# Schizosaccharomyces pombe SPBC19F5.03 (Uncharacterized protein C19F5.03) [O60162]

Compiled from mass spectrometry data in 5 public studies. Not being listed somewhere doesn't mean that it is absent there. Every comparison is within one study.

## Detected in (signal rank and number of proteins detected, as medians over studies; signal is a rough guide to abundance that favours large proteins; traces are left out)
cultured cells | rank 640 of 2400 (3 studies, 410 to 1300)

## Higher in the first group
thiamine (5 h, slp1 repression) vs 0 h, in fission yeast p41-nmt1:slp1 cells grown in EMM: 1.5× (n=4)
thiamine (6 h, slp1 repression) vs 0 h, in fission yeast p41-nmt1:slp1 cells grown in EMM: 1.6× (n=4)
phosphate-free medium for 8 h vs before starvation, in Schizosaccharomyces pombe whole-cell lysates: 1.4×
phosphate-free medium for 12 h vs before starvation, in Schizosaccharomyces pombe whole-cell lysates: 1.3×
phosphate starvation for 12 h vs phosphate-replete medium, in culture medium of Schizosaccharomyces pombe cells grown in defined synthetic medium for 12 h: 1.5× (n=3)